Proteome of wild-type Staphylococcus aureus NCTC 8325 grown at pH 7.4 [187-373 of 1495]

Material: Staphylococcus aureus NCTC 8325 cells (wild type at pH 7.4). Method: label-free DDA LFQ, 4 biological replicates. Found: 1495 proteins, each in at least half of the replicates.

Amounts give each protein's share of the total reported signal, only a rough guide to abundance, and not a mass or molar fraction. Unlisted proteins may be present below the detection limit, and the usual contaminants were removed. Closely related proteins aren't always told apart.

187. codY (Global transcriptional regulator CodY) [Q2FZ27] [0.1%]
188. murD (UDP-N-acetylmuramoylalanine--D-glutamate ligase) [Q2FZ92] [0.1%]
189. rpsT (Small ribosomal subunit protein bS20) [Q2FXY6] [0.1%]
190. SAOUHSC_02604 (SDR family oxidoreductase) [Q2FVT8] [0.1%]
191. purH (Bifunctional purine biosynthesis protein PurH) [Q2FZI6] [0.098%]
192. ezrA (Septation ring formation regulator EzrA) [Q2FXK8] [0.098%]
193. SAOUHSC_02442 (DUF2273 domain-containing protein) [Q2FW65] [0.097%]
194. SAOUHSC_01747 (Preprotein translocase, YajC subunit) [Q2FXT7] [0.097%]
195. saeR (Response regulator SaeR) [Q2G2G2] [0.097%]
196. SAOUHSC_01430 (Phosphotransferase system enzyme IIA, putative) [Q2FYL0] [0.096%]
197. menB (1,4-dihydroxy-2-naphthoyl-CoA synthase) [Q2FZL5] [0.094%]
198. SAOUHSC_03041 (Uncharacterized protein) [Q2FUR2] [0.094%]
199. pgi (Glucose-6-phosphate isomerase) [Q2FZU0] [0.093%]
200. sucC (Succinate--CoA ligase [ADP-forming] subunit beta) [Q2FZ37] [0.093%]
201. birA (Bifunctional ligase/repressor BirA) [Q2G258] [0.093%]
202. murG (UDP-N-acetylglucosamine--N-acetylmuramyl-(pentapeptide) pyrophosphoryl-undecaprenol N-acetylglucosamine transferase) [Q2FYL5] [0.093%]
203. SAOUHSC_01321 (Threonine synthase) [Q2FYV3] [0.092%]
204. SAOUHSC_02161 (MHC class II analog protein) [Q2FWW1] [0.092%]
205. SAOUHSC_02648 (L-lactate permease) [Q2FVQ4] [0.092%]
206. rpoC (DNA-directed RNA polymerase subunit beta') [Q2G0N5] [0.091%]
207. SAOUHSC_01719 (UPF0473 protein SAOUHSC_01719) [Q2FXW2] [0.091%]
208. SAOUHSC_02096 (YtxH domain-containing protein) [Q2FX11] [0.09%]
209. nusA (Transcription termination/antitermination protein NusA) [Q2G2D2] [0.09%]
210. murT (Lipid II isoglutaminyl synthase (glutamine-hydrolyzing) subunit MurT) [Q2FWZ9] [0.09%]
211. SAOUHSC_01664 (Putative pyruvate, phosphate dikinase regulatory protein) [Q2FY10] [0.09%]
212. SAOUHSC_00792 (Epimerase family protein SAOUHSC_00792) [Q2G035] [0.089%]
213. obg (GTPase Obg) [Q2FXT1] [0.089%]
214. rplX (Large ribosomal subunit protein uL24) [Q2FW17] [0.089%]
215. SAOUHSC_00002 (Beta sliding clamp) [Q2G2H4] [0.088%]
216. der (GTPase Der) [Q2FYG0] [0.088%]
217. SAOUHSC_01433 (DegV family protein) [Q2FYK7] [0.087%]
218. SAOUHSC_00749 (Fe/B12 periplasmic-binding domain-containing protein) [Q2G071] [0.086%]
219. SAOUHSC_01901 (Transaldolase) [Q2FXE8] [0.086%]
220. tarB (Teichoic acid glycerol-phosphate primase) [Q2G2X4] [0.085%]
221. pyrR (Bifunctional protein PyrR) [Q2FZ77] [0.085%]
222. SAOUHSC_02301 (SigmaB regulation protein RsbU, putative) [Q2FWJ1] [0.085%]
223. SAOUHSC_00785 (Thioredoxin reductase) [Q2G041] [0.085%]
224. SAOUHSC_01392 (ABC transporter, ATP-binding protein, putative) [Q2FYP2] [0.084%]
225. clpB (Chaperone protein ClpB) [Q2FZS8] [0.084%]
226. SAOUHSC_00369 (DNA-binding protein) [Q2G0Z2] [0.083%]
227. SAOUHSC_00895 (Glutamate dehydrogenase) [Q2FZU5] [0.083%]
228. SAOUHSC_00538 (Haloacid dehalogenase-like hydrolase, putative) [Q2G0M2] [0.083%]
229. SAOUHSC_00924 (ABC transmembrane type-1 domain-containing protein) [Q2FZR6] [0.083%]
230. fabI (Enoyl-[acyl-carrier-protein] reductase [NADPH] FabI) [Q2FZQ3] [0.082%]
231. SAOUHSC_01105 (Iron-sulphur subunit of succinate dehydrogenase, putative) [Q2FZC7] [0.082%]
232. trxA (Thioredoxin) [Q2FZD2] [0.082%]
233. hpf (Ribosome hibernation promotion factor) [Q2G055] [0.081%]
234. SAOUHSC_02218 (Conserved hypothetical phage protein) [Q2FWR2] [0.08%]
235. pyrB (Aspartate carbamoyltransferase catalytic subunit) [Q2FZ75] [0.08%]
236. folD (Bifunctional protein FolD) [Q2FZJ6] [0.08%]
237. ftsH (ATP-dependent zinc metalloprotease FtsH) [Q2G0R0] [0.079%]
238. SAOUHSC_00532 (Putative pyridoxal phosphate-dependent acyltransferase) [Q2G0M8] [0.079%]
239. SAOUHSC_01869 (YtxH domain-containing protein) [Q2FXH8] [0.078%]
240. SAOUHSC_02774 (CMD domain-containing protein) [Q2FVE0] [0.078%]
241. SAOUHSC_00690 (Uncharacterized protein) [Q2G0B5] [0.078%]
242. fabZ (3-hydroxyacyl-[acyl-carrier-protein] dehydratase FabZ) [Q2FWF5] [0.078%]
243. katA (Catalase) [Q2FYU7] [0.077%]
244. SAOUHSC_01477 (Zinc metallopeptidase) [Q2G257] [0.077%]
245. SAOUHSC_02830 (D-lactate dehydrogenase) [Q2FVA3] [0.077%]
246. sucD (Succinate--CoA ligase) [Q2FZ36] [0.077%]
247. rpsP (Small ribosomal subunit protein bS16) [Q2FZ45] [0.076%]
248. SAOUHSC_01977 (UPF0342 protein SAOUHSC_01977) [Q2FXA0] [0.076%]
249. carB (Carbamoyl phosphate synthase large chain) [Q2FZ72] [0.076%]
250. SAOUHSC_00875 (Pyr_redox_2 domain-containing protein) [Q2FZW0] [0.075%]
251. mtlD (Mannitol-1-phosphate 5-dehydrogenase) [Q2FW96] [0.075%]
252. gtaB (UTP--glucose-1-phosphate uridylyltransferase) [Q2G1T6] [0.074%]
253. SAOUHSC_00848 (Fe-S cluster assembly protein SufD) [Q2FZY6] [0.074%]
254. rqcH (Rqc2 homolog RqcH) [Q2G1U1] [0.074%]
255. glyA (Serine hydroxymethyltransferase) [Q2FWE5] [0.073%]
256. sodA (Superoxide dismutase [Mn] 1) [P0A0J3] [0.073%]
257. cvfB (Conserved virulence factor B) [Q2FYP3] [0.073%]
258. SAOUHSC_02382 (DUF393 domain-containing protein) [Q2FWB6] [0.072%]
259. rnj1 (Ribonuclease J 1) [Q2FZG9] [0.072%]
260. SAOUHSC_02900 (Uncharacterized hydrolase SAOUHSC_02900) [Q2FV39] [0.072%]
261. gltX (Glutamate--tRNA ligase) [Q2G241] [0.072%]
262. SAOUHSC_01867 (D-alanine aminotransferase) [Q2FXI0] [0.072%]
263. asd (Aspartate-semialdehyde dehydrogenase) [Q2FYP0] [0.071%]
264. pyrC (Dihydroorotase) [Q2FZ74] [0.071%]
265. accD (Acetyl-coenzyme A carboxylase carboxyl transferase subunit beta) [Q2FXM6] [0.071%]
266. SAOUHSC_00844 (Lipoprotein) [Q2FZZ0] [0.071%]
267. SAOUHSC_01338 (UPF0154 protein SAOUHSC_01338) [Q2FYT7] [0.071%]
268. glmS (Glutamine--fructose-6-phosphate aminotransferase [isomerizing]) [Q2FWA0] [0.07%]
269. SAOUHSC_02582 (Putative formate dehydrogenase SAOUHSC_02582) [Q2FVV9] [0.07%]
270. SAOUHSC_00707 (Tagatose-6-phosphate kinase) [Q2G238] [0.07%]
271. SAOUHSC_00891 (Putative peptidyl-prolyl cis-trans isomerase) [Q2FZU9] [0.07%]
272. rnj2 (Ribonuclease J 2) [Q2FZ19] [0.069%]
273. SAOUHSC_01802 (Citrate synthase (unknown stereospecificity)) [Q2FXN3] [0.069%]
274. rpoE (Probable DNA-directed RNA polymerase subunit delta) [Q2FWD0] [0.069%]
275. SAOUHSC_02220 (Phi ETA orf 18-like protein) [Q2FWR0] [0.069%]
276. secA1 (Protein translocase subunit SecA 1) [O06446] [0.069%]
277. SAOUHSC_01158 (DivIVA domain-containing protein) [Q2FZ83] [0.069%]
278. nagB (Glucosamine-6-phosphate deaminase) [Q2G0K8] [0.069%]
279. secD (Multifunctional fusion protein) [Q2FXT8] [0.068%]
280. deoD (Purine nucleoside phosphorylase DeoD-type) [Q2FWB8] [0.068%]
281. grpE (Protein GrpE) [Q2FXZ1] [0.068%]
282. SAOUHSC_00937 (Oligoendopeptidase F) [Q2G1U3] [0.067%]
283. lepA (Elongation factor 4) [Q2FXY7] [0.067%]
284. atpH (ATP synthase subunit delta) [Q2FWE7] [0.067%]
285. infC (Translation initiation factor IF-3) [Q2FXP9] [0.067%]
286. SAOUHSC_00787 (Nucleotide-binding protein SAOUHSC_00787) [Q2G039] [0.066%]
287. SAOUHSC_02579 (FAD_binding_3 domain-containing protein) [Q2FVW3] [0.066%]
288. SAOUHSC_00834 (Thioredoxin, putative) [Q2G000] [0.066%]
289. aldH1 (4,4'-diaponeurosporen-aldehyde dehydrogenase) [Q2FWX9] [0.066%]
290. panB (3-methyl-2-oxobutanoate hydroxymethyltransferase) [Q2FV21] [0.065%]
291. odhB (Dihydrolipoyllysine-residue succinyltransferase component of 2-oxoglutarate dehydrogenase complex) [Q2FYM2] [0.065%]
292. srrA (Transcriptional regulatory protein SrrA) [Q2FY79] [0.065%]
293. gcvPB (Probable glycine dehydrogenase (decarboxylating) subunit 2) [Q2FY35] [0.065%]
294. prsA (Foldase protein PrsA) [Q2G2S6] [0.064%]
295. SAOUHSC_00723 (Chorismate_bind domain-containing protein) [Q2G098] [0.064%]
296. SAOUHSC_01193 (Uncharacterized protein SAOUHSC_01193) [Q2FZ58] [0.064%]
297. pyrG (CTP synthase) [Q2FWD1] [0.064%]
298. SAOUHSC_02150 (Thioredoxin family protein) [Q2FWX1] [0.063%]
299. SAOUHSC_01320 (Homoserine dehydrogenase) [Q2FYV4] [0.063%]
300. SAOUHSC_00548 (Glycos_transf_1 domain-containing protein) [Q2G0L2] [0.063%]
301. SAOUHSC_02994 (DoxX family protein) [Q2FUV7] [0.063%]
302. purB (Adenylosuccinate lyase) [Q2G2S0] [0.063%]
303. smc (Chromosome partition protein Smc) [Q2FZ49] [0.062%]
304. SAOUHSC_02406 (YbbR-like domain-containing protein) [Q2FW93] [0.062%]
305. SAOUHSC_02860 (HMG-CoA synthase, putative) [Q2FV76] [0.062%]
306. SAOUHSC_01850 (Catabolite control protein A) [Q2G295] [0.062%]
307. azoR (FMN-dependent NADH:quinone oxidoreductase) [Q2G1F2] [0.062%]
308. rnr (Ribonuclease R) [Q2G024] [0.062%]
309. SAOUHSC_00204 (Nitric oxide dioxygenase) [Q2G2P2] [0.062%]
310. murI (Glutamate racemase) [Q2FZC6] [0.061%]
311. gcvPA (Probable glycine dehydrogenase (decarboxylating) subunit 1) [Q2FY34] [0.061%]
312. nrdR (Transcriptional repressor NrdR) [Q2FXP3] [0.061%]
313. murF (UDP-N-acetylmuramoyl-tripeptide--D-alanyl-D-alanine ligase) [Q2FWH4] [0.061%]
314. pnp (Polyribonucleotide nucleotidyltransferase) [Q2FZ20] [0.06%]
315. clpC (ATP-dependent Clp protease ATP-binding subunit ClpC) [Q2G0P5] [0.06%]
316. pyrH (Uridylate kinase) [Q2FZ22] [0.06%]
317. SAOUHSC_00485 (Hypoxanthine phosphoribosyltransferase) [Q2G0R1] [0.06%]
318. SAOUHSC_01974 (AAA_27 domain-containing protein) [Q2G2S8] [0.06%]
319. SAOUHSC_01138 (Uncharacterized N-acetyltransferase SAOUHSC_01138) [Q2FZA1] [0.059%]
320. SAOUHSC_01605 (6-phosphogluconate dehydrogenase, decarboxylating) [Q2FY60] [0.059%]
321. SAOUHSC_01732 (Iron-sulfur cluster regulator IscR) [Q2FXV0] [0.059%]
322. purA (Adenylosuccinate synthetase) [Q2G1S3] [0.059%]
323. SAOUHSC_01029 (Phosphoenolpyruvate-protein phosphotransferase) [Q2FZH5] [0.059%]
324. SAOUHSC_00845 (UPF0337 protein SAOUHSC_00845) [Q2FZY9] [0.059%]
325. rsbV (Anti-sigma-B factor antagonist) [P60070] [0.058%]
326. sarS (HTH-type transcriptional regulator SarS) [Q2G1N7] [0.058%]
327. SAOUHSC_00452 (Protein from nitrogen regulatory protein P-II (GLNB) family) [Q2G229] [0.058%]
328. accA (Acetyl-coenzyme A carboxylase carboxyl transferase subunit alpha) [Q2FXM7] [0.057%]
329. SAOUHSC_01450 (Amino acid permease) [Q2FYJ4] [0.057%, detected in 3 of 4]
330. rpsR (Small ribosomal subunit protein bS18) [Q2G111] [0.057%]
331. SAOUHSC_02627 (Abhydrolase_3 domain-containing protein) [Q2G2W3] [0.057%]
332. SAOUHSC_02372 (DUF2750 domain-containing protein) [Q2FWC6] [0.057%]
333. hslU (ATP-dependent protease ATPase subunit HslU) [Q2FZ28] [0.057%]
334. SAOUHSC_00637 (ABC transporter domain-containing protein) [Q2G2L2] [0.057%]
335. sfnaB (Staphyloferrin A synthase) [Q2FW72] [0.056%]
336. SAOUHSC_00742 (Ribonucleoside-diphosphate reductase) [Q2G078] [0.056%]
337. SAOUHSC_02666 (DUF4889 domain-containing protein) [Q2FVN6] [0.056%]
338. SAOUHSC_01408 (TelA-like protein SAOUHSC_01408) [Q2FYM7] [0.056%]
339. pyrF (Orotidine 5'-phosphate decarboxylase) [Q2FZ71] [0.056%]
340. femA (Aminoacyltransferase FemA) [Q2FYR2] [0.056%]
341. SAOUHSC_00619 (AB hydrolase-1 domain-containing protein) [Q2G0F0] [0.055%]
342. argS (Arginine--tRNA ligase) [Q2G0F8] [0.055%]
343. xpt (Xanthine phosphoribosyltransferase) [Q2G0Y9] [0.055%]
344. atpG (ATP synthase gamma chain) [Q2FWE9] [0.055%]
345. scdA (Iron-sulfur cluster repair protein ScdA) [P72360] [0.054%]
346. ileS (Isoleucine--tRNA ligase) [Q2FZ82] [0.054%]
347. rpmA (Large ribosomal subunit protein bL27) [Q2FXT0] [0.054%]
348. SAOUHSC_01317 (NERD domain-containing protein) [Q2FYV7] [0.054%]
349. SAOUHSC_02574 (6-phosphogluconate dehydrogenase, decarboxylating) [Q2G1W0] [0.054%]
350. SAOUHSC_02158 (Aminotran_1_2 domain-containing protein) [Q2FWW3] [0.054%]
351. femX (Lipid II:glycine glycyltransferase) [Q2FVZ4] [0.054%]
352. carA (Carbamoyl-phosphate synthase small chain) [Q2FZ73] [0.053%]
353. gyrA (DNA gyrase subunit A) [Q2G2Q0] [0.053%]
354. aspS (Aspartate--tRNA ligase) [Q2FXU5] [0.053%]
355. mscL (Large-conductance mechanosensitive channel) [P68805] [0.053%]
356. SAOUHSC_00336 (Probable acetyl-CoA acyltransferase) [Q2G124] [0.052%]
357. SAOUHSC_02929 (Acyl-CoA synthetase) [Q2FV14] [0.052%]
358. SAOUHSC_02097 (YihY/virulence factor BrkB family protein) [Q2FX10] [0.052%]
359. SAOUHSC_02859 (3-hydroxy-3-methylglutaryl coenzyme A reductase) [Q2FV77] [0.052%]
360. glmM (Phosphoglucosamine mutase) [P0C0V7] [0.052%]
361. SAOUHSC_01735 (ThiF domain-containing protein) [Q2FXU7] [0.052%]
362. SAOUHSC_01975 (Metallophos domain-containing protein) [Q2G2S7] [0.052%]
363. zwf (Glucose-6-phosphate 1-dehydrogenase) [Q2FY66] [0.051%]
364. SAOUHSC_00061 (Oleate hydratase) [Q2G1P3] [0.051%]
365. SAOUHSC_00708 (Fructose specific permease, putative) [Q2G239] [0.051%]
366. SAOUHSC_01968 (HIT domain-containing protein) [Q2G2F0] [0.051%]
367. SAOUHSC_00686 (Uncharacterized protein) [Q2G0B9] [0.05%]
368. SAOUHSC_00510 (Serine acetyltransferase) [Q2G2M7] [0.05%]
369. SAOUHSC_01868 (Putative dipeptidase SAOUHSC_01868) [Q2FXH9] [0.05%]
370. SAOUHSC_02402 (Mannitol-specific phosphotransferase enzyme IIA component) [Q2FW97] [0.05%]
371. SAOUHSC_01198 (Malonyl CoA-acyl carrier protein transacylase) [Q2FZ54] [0.05%]
372. rpmB (Large ribosomal subunit protein bL28) [Q2FZ60] [0.05%]
373. tarL (Teichoic acid ribitol-phosphate polymerase TarL) [Q2G1B8] [0.05%]